## ubiquitin associated protein 2-like (UBAP2L), Equus caballus

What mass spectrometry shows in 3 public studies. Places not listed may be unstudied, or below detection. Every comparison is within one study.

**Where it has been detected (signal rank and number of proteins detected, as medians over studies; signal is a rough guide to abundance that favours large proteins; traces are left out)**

myofibroblasts  #600 of 3200 (1 study)
right ventricle  #1800 of 4600 (1 study)
left ventricle  #1800 of 4500 (1 study)
right atrium  #1900 of 3900 (2 studies, 1800 to 2000)
left atrium  #2000 of 3800 (2 studies, 1900 to 2100)